# Acid-extracted histone fraction of mouse embryonic stem cells after tamoxifen-induced deletion of endogenous Hdac1/2 with wild-type HDAC1 rescue

The mouse embryonic stem cells carry floxed Hdac1 and Hdac2 genes and stably express FLAG-tagged wild-type HDAC1. Treatment with 4-hydroxytamoxifen triggers deletion of the endogenous genes, leaving the transgene as the only source of HDAC1/2 activity. HDAC1 and HDAC2 are closely related histone deacetylases that act within several multiprotein complexes, including SIN3, NuRD and CoREST. Cells collected five days after treatment were compared with untreated cells, using the acid-soluble extract of the detergent-insoluble pellet, which is enriched in histones.

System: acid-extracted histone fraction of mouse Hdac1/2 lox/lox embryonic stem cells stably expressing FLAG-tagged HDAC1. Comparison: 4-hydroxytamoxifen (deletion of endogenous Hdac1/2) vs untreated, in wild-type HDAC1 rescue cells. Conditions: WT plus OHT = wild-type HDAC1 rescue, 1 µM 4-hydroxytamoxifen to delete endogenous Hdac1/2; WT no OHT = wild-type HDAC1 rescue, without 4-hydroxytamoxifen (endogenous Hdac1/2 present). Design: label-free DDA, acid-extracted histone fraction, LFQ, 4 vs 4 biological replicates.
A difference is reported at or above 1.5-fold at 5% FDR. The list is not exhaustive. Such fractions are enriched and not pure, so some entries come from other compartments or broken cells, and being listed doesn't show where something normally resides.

Of 236 proteins compared, 1 was higher and none lower in “WT plus OHT” than in “WT no OHT”.

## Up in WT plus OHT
Ctnna1 [P26231]; 3.8-fold

Swapping endogenous HDAC1/2 for the wild-type rescue protein left this fraction almost unchanged, as expected if the transgene fully substitutes. The protein that rose significantly, alpha-catenin, is a junctional and cytoskeletal protein rather than a chromatin component. It likely reflects insoluble material carried into the crude acid extract.